Title: DISP2 – Protein dispatched homolog 2, Homo sapiens

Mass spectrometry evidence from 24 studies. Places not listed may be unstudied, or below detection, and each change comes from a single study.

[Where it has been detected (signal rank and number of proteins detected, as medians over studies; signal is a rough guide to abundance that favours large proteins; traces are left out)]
- A-498 cells | no. 2400 of 7400 (1 study)
- TT cells | no. 2700 of 8100 (1 study)
- D283 Med cells | no. 3300 of 9600 (1 study)
- iPSC-derived neurons | no. 3600 of 7600 (2 studies, 3300 to 4000)
- induced neurons | no. 3700 of 7600 (3 studies, 2600 to 4300)
- iPSC-derived cortical neurons | no. 3000 of 4600 (1 study)
- iPSC-derived neural cells | no. 4400 of 8300 (1 study)
- medulloblastoma | no. 5000 of 8200 (1 study)
- medulloblastoma tumor | no. 5000 of 8300 (1 study)
- lymphoma cell lines | no. 6200 of 9100 (1 study)

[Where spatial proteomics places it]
- plasma membrane | iNeurons

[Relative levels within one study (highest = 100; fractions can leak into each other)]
- TT cells 100, COR-L24 cells 8

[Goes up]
- 10-week cortical organoids differentiated from human induced pluripotent stem cells vs human induced pluripotent stem cells (UCLiOO017-A-1 line) | cortical organoids (IDMA medium) vs undifferentiated iPSCs | quantified only in IDMA organoid (n=3)
- 10-week cortical organoids differentiated from human induced pluripotent stem cells vs human induced pluripotent stem cells (UCLiOO017-A-1 line) | cortical organoids (BrainPhys medium) vs undifferentiated iPSCs | quantified only in BrainPhys organoid (n=3)
- patient-derived GNS166 glioma stem cells cultured as adherent neural stem cell cultures | 5 µM FRB44 vs untreated | quantified only in FRB44 (n=4)
- patient-derived GNS166 glioma stem cells cultured as adherent neural stem cell cultures | 5 µM FRB56 vs untreated | quantified only in FRB56 (n=4)
- NP-40-soluble fraction of human IMR90 lung fibroblasts | replicative senescent vs proliferative, both ATP-supplemented | 1.7x (n=4)
- human hiPSC-derived Ngn2-induced neurons vs human hiPSCs | Ngn2-induced neurons (18 days) vs hiPSCs | 27x (n=2)
- H9 human embryonic stem cells differentiating into induced neurons by NGN2 induction | day 1 vs day 0 of neuronal differentiation | 1.8x (n=2)
- H9 human embryonic stem cells differentiating into induced neurons by NGN2 induction | day 2 vs day 0 of neuronal differentiation | 3.5x (n=2)
- H9 human embryonic stem cells differentiating into induced neurons by NGN2 induction | day 4 vs day 0 of neuronal differentiation | 4.5x (n=2)
- H9 human embryonic stem cells differentiating into induced neurons by NGN2 induction | day 6 vs day 0 of neuronal differentiation | 5.9x (n=2); this study has 3 more such comparisons
- human iPSC-derived cells carrying doxycycline-inducible NGN2, cultured feeder-free | day 7 of neuronal induction vs undifferentiated iPSCs | quantified only in Day 7 neurons (n=3)
- human iPSC-derived cells carrying doxycycline-inducible NGN2, cultured feeder-free | day 14 of neuronal induction vs undifferentiated iPSCs | quantified only in Day 14 neurons (n=3)
- human KOLF2.1J iPSCs differentiated into neurons in culture | day 3 of neuronal differentiation vs undifferentiated iPSCs | 8.1x (n=5)
- human KOLF2.1J iPSCs differentiated into neurons in culture | day 7 of neuronal differentiation vs undifferentiated iPSCs | 41x (n=5)
- human KOLF2.1J iPSCs differentiated into neurons in culture | day 10 of neuronal differentiation vs undifferentiated iPSCs | 33x (n=5)
- human KOLF2.1J iPSCs differentiated into neurons in culture | day 14 of neuronal differentiation vs undifferentiated iPSCs | 44x (n=5); this study has 2 more such comparisons
- human MCF-7 breast cancer cells FACS-sorted from 3D spheroids | co-culture with neural progenitor cells vs spheroids alone | 5.7x (n=4)
- human VCaP prostate cancer cells after 2 days in hormone-deprived medium | 1 nM R1881 for 28 h vs DMSO | 1.6x (n=3)

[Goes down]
- small extracellular vesicles from the supernatant of human iPSC-derived astrocytes | JC polyomavirus infection (day 21) vs mock infection | 2.3x (n=4)

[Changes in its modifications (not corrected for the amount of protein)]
- S107 phosphorylation (A7MBM2): human HaCaT cells | 10% serum (10 min) vs untreated | 10x lower (n=4)
- S107 phosphorylation (A7MBM2): human ML-1 cells | 10% serum (10 min) vs untreated | 3.2x lower (n=4)
- S1175 phosphorylation (A7MBM2): human RPE-1 retinal pigment epithelial cells | kinase-dead DYRK1A(K188R)-SFB vs wild-type DYRK1A-SFB overexpression | 1.3x lower (n=4)
- S1190 phosphorylation (A7MBM2): human ML-1 cells | 10% serum (10 min) vs untreated | 6.4x higher (n=4)
- S1193 phosphorylation (A7MBM2): human ML-1 cells | 10% serum (10 min) vs untreated | 6.7x higher (n=4)
- S1205 phosphorylation (A7MBM2): human ML-1 cells | 10% serum (10 min) vs untreated | 8.2x higher (n=4)
- S1235 phosphorylation (A7MBM2): human ML-1 cells | 10% serum (10 min) vs untreated | 75x lower (n=4)
- S125 phosphorylation (A7MBM2): human ML-1 cells | 10% serum (10 min) vs untreated | 15x higher (n=4)
- S1252 phosphorylation (A7MBM2): human 5637 bladder cancer cells | hypoxia and glucose deprivation vs normoxia and glucose-replete | 2x lower (n=3)
- S1252 phosphorylation (A7MBM2): human RPE1 epithelial cells | DYRK1B-SFB overexpression (doxycycline, 36 h) vs DYRK1B control line | 1.3x lower (n=2)
- S1263 phosphorylation (A7MBM2): human HaCaT cells | 10% serum (10 min) vs untreated | 17x lower (n=4)
- S131 phosphorylation (A7MBM2): human ML-1 cells | 10% serum (10 min) vs untreated | 3.5x lower (n=4)
- S1393 phosphorylation (A7MBM2): human HaCaT cells | 10% serum (10 min) vs untreated | 1.8x higher (n=4)
- Y1163 phosphorylation (A7MBM2): human DLD-1 cells | 10% serum (10 min) vs untreated | 23x lower (n=4)